# Cetn1 Centrin 1 in Rattus norvegicus

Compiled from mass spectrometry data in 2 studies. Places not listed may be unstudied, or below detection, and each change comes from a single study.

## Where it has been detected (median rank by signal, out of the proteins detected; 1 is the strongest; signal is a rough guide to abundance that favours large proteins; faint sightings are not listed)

- spermatids	#1600 of 4200 (1 study)
- testis	#2100 of 5600 (1 study)
- spermatocytes	#2000 of 4300 (1 study)
- Sertoli cells	#2700 of 4400 (1 study)

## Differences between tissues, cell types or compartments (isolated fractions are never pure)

- testis vs kidney — Rattus norvegicus — quantified only in testis (n=4)